# Pseudomonas aeruginosa rnpA – Ribonuclease P protein component

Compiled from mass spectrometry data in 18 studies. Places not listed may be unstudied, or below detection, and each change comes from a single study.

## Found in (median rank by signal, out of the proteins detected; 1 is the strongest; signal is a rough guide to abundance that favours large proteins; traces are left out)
cultured cells (Pseudomonas aeruginosa with Pseudomonas phage phiKZ); no. 1100 of 3000 (2 studies, 710 to 1500)
cultured cells (Pseudomonas aeruginosa with Pseudomonas phage WCHPA-P1); no. 1300 of 3400 (1 study)
cultured cells; no. 1400 of 2700 (14 studies, middle half 1200 to 1700)

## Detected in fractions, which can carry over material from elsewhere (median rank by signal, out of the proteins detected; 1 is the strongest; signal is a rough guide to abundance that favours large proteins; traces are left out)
cultured cells, extracellular vesicles; no. 290 of 1800 (1 study)

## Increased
Pseudomonas aeruginosa cultured in LB medium to early stationary phase; oxaborole-resistant mutant 11 vs wild type: 2-fold (n=4)
Pseudomonas aeruginosa PA14 liquid cultures; 3 h vs 1 h of growth: 1.5-fold (n=4)